**VIT_13s0156g00070 (RNA helicase), Vitis vinifera [F6HPS1]**

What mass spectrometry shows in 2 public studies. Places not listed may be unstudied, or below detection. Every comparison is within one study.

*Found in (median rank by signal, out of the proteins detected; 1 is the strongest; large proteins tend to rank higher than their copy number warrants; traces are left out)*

• berry mesocarp: #880 of 1400 (1 study)
• leaf petiole (Vitis vinifera with Grapevine red blotch virus): #1600 of 4000 (1 study)
• leaf: #1400 of 2300 (1 study)
• leaf (Vitis vinifera with Grapevine red blotch virus): #1500 of 2400 (1 study)
• young leaf: #1500 of 2400 (1 study)
• young leaf (Vitis vinifera with Grapevine red blotch virus): #1600 of 2400 (1 study)
• leaf petiole: #2100 of 3900 (1 study)

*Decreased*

• post-veraison vs pre-veraison [berry mesocarp of Niagara Rosada grapevine]: 2.2x (n=3)
• post-veraison vs veraison [berry mesocarp of Niagara Rosada grapevine]: 1.6x (n=3)